**FA 22:0**

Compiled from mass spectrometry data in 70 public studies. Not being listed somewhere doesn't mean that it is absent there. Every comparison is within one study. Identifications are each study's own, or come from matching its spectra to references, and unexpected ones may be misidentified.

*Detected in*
- blood plasma (Homo sapiens); 13 studies
- blood serum (Homo sapiens); 7 studies
- liver (Mus musculus); 6 studies
- blood serum (Mus musculus); 3 studies
- retina (Mus musculus); 3 studies
- Huh-7 Lok cells (Homo sapiens); 2 studies
- umbilical cord blood plasma (Homo sapiens); 2 studies
- ear skin (Mus musculus); 2 studies
- kidney (Mus musculus); 2 studies
- bone marrow-derived macrophages (Mus musculus); 2 studies
- sciatic nerve (Mus musculus); 2 studies
- blood plasma (Mus musculus); 2 studies
- skeletal muscle (Mus musculus); 2 studies
- blood plasma (Rattus norvegicus); 2 studies
- eggs (Aedes albopictus); 1 study
- bulb (Allium sativum); 1 study
- milk (Bos taurus); 1 study
- fruit (Fragaria x ananassa); 1 study
- soymilk (Glycine max); 1 study
- whole body (Haemonchus contortus); 1 study
- white adipose tissue (Homo sapiens); 1 study
- Huh7 cells (Homo sapiens); 1 study
- subcutaneous adipose tissue (Homo sapiens); 1 study
- GSC 8-11 cells (Homo sapiens); 1 study
- pancreatic cyst fluid (Homo sapiens); 1 study
- skeletal muscle (Homo sapiens); 1 study
- muscle (Homo sapiens); 1 study
- liver (Homo sapiens); 1 study
- urine (Homo sapiens); 1 study
- iPSC-derived cardiomyocytes (Homo sapiens); 1 study
- hepatocytes (Homo sapiens); 1 study
- cord blood plasma (Homo sapiens); 1 study
- left ventricle (Homo sapiens); 1 study
- feces (Homo sapiens); 1 study
- HCT116 spheroids (Homo sapiens); 1 study
- HT-29 spheroids (Homo sapiens); 1 study
- blood (Homo sapiens); 1 study
- mammary epithelial stem-like cells (Homo sapiens); 1 study
- leaf (Lactuca sativa); 1 study
- fruit (Malus domestica); 1 study
- adrenal gland (Mus musculus); 1 study
- brain (Mus musculus); 1 study
- brown adipose tissue (Mus musculus); 1 study
- feces (Mus musculus); 1 study
- small intestine (Mus musculus); 1 study
- cecal contents (Mus musculus); 1 study
- peritoneal macrophages (Mus musculus); 1 study
- gastric antrum (Mus musculus); 1 study
- gastric corpus (Mus musculus); 1 study
- dorsal root ganglion (Mus musculus); 1 study
- epididymal adipose tissue (Mus musculus); 1 study
- lung airways (Mus musculus); 1 study
- blood serum (Mus musculus with Toxoplasma gondii); 1 study
- lung (Mus musculus); 1 study
- lung (Mus musculus with Mycobacterium tuberculosis); 1 study
- spleen (Myotis lucifugus); 1 study
- spleen (Myotis lucifugus with Pseudogymnoascus destructans); 1 study
- white adipose tissue (Myotis lucifugus); 1 study
- leaf (Ocimum basilicum); 1 study
- distal colon (Rattus norvegicus); 1 study
- colon (Rattus norvegicus); 1 study
- intestinal neoplasm (Rattus norvegicus); 1 study
- hippocampus (Rattus norvegicus); 1 study
- lung (Rattus norvegicus); 1 study
- liver (Rattus norvegicus); 1 study
- brown adipose tissue (Rattus norvegicus); 1 study
- white adipose tissue (Rattus norvegicus); 1 study
- kidney (Rattus norvegicus); 1 study
- cultured cells (Trypanosoma brucei brucei); 1 study

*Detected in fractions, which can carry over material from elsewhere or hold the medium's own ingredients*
- culture medium (Cricetulus griseus); 1 study
- gastric antrum, isolated glands (Mus musculus); 1 study
- gastric corpus, isolated glands (Mus musculus); 1 study
- gastrocnemius muscle, mitochondria (Rattus norvegicus); 1 study

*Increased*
- TLR3 ligand (48 h) vs untreated [bone marrow-derived macrophages from C57BL/6J mice]: 1.7× (n=4)
- TLR4 ligand (48 h) vs untreated, in MyD88 knockout [bone marrow-derived macrophages from C57BL/6J mice]: 1.6× (n=4)
- TLR3 ligand vs untreated [bone marrow-derived macrophages from C57BL/6J mice, wild-type]: 1.8× (n=4)
- TLR4 ligand vs untreated [bone marrow-derived macrophages from C57BL/6J mice, wild-type]: 1.7× (n=4)
- TLR4 ligand plus interferon-gamma vs untreated [bone marrow-derived macrophages from C57BL/6J mice, wild-type]: 1.6× (n=4)
- AOM vs control [colon of rats]: 2.3× (n=3)
- MMV688279 (0.5 µM, 5 h) vs DMSO [cultured bloodstream-form Trypanosoma brucei brucei strain 427 cells]: 2× (n=4)
- MMV688776 (0.5 µM, 5 h) vs DMSO [cultured bloodstream-form Trypanosoma brucei brucei strain 427 cells]: 2.9× (n=3)
- MMV688796 (0.5 µM, 5 h) vs DMSO [cultured bloodstream-form Trypanosoma brucei brucei strain 427 cells]: 1.7× (n=3)
- MMV688797 (0.5 µM, 5 h) vs DMSO [cultured bloodstream-form Trypanosoma brucei brucei strain 427 cells]: 2.6× (n=4)
- Spade vs wild type at 4 weeks [ear skin of mice at 4 weeks of age]: 2.2× (n=3)
- Spade vs wild type at 8 weeks [ear skin of mice at 8 weeks of age]: 2.2× (n=4)
- Spade vs wild type at 10 weeks [ear skin of mice at 10 weeks of age]: 4.3× (n=3)
- TCDF vs vehicle [liver of male C57BL/6J mice]: 1.6× (n=12)

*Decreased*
- TCDF vs control in wild-type mice [serum of adult male C57BL/6J wild-type mice]: 1.8× (n=4)
- aged (112 weeks) vs young (8 weeks) [liver of male C57BL/6J mice]: 2.6× (n=5)